Gallus gallus large ribosomal subunit protein eL19 (NP_001026100.1)

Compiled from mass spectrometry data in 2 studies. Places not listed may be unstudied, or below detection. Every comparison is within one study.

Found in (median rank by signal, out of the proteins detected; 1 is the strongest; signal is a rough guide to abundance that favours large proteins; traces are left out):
upper beak epithelium	#190 of 1500 (1 study)
egg tooth	#200 of 1400 (1 study)
DF-1 cells	#310 of 2800 (1 study)
DF-1 cells (Gallus gallus with Infectious bursal disease virus)	#320 of 2900 (1 study)